Yarrowia lipolytica Note:Similar to BNA1 3-hydroxyanthranilate 3,4-dioxygenase (Yarrowia lipolytica (strain CLIB 122 / E 150)) (BNA1)

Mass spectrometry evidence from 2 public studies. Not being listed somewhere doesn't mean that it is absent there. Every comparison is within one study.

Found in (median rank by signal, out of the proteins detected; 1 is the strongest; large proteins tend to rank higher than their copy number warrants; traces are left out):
- cultured cells; no. 1400 of 4300 (2 studies, 1100 to 1800)

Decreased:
- 29 h vs 8 h — Yarrowia lipolytica W29 cells in a time-course culture — 1.4x (n=2)
- 50 h vs 8 h — Yarrowia lipolytica W29 cells in a time-course culture — 1.8x (n=3)